## LOC100193148 5'-methylthioadenosine/S-adenosylhomocysteine nucleosidase 2, Zea mays

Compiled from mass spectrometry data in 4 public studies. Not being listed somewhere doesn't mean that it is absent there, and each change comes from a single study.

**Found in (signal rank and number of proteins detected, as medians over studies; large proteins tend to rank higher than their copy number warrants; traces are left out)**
- root [#640 of 2200 (3 studies, 530 to 1000)]
- root (Zea mays with Herbaspirillum seropedicae) [#540 of 1000 (1 study)]

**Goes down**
- roots of popcorn inbred line P2 (high nitrogen use efficiency) at V6 stage | low nitrogen (10% N) vs high nitrogen (100% N) | 4.3x (n=3)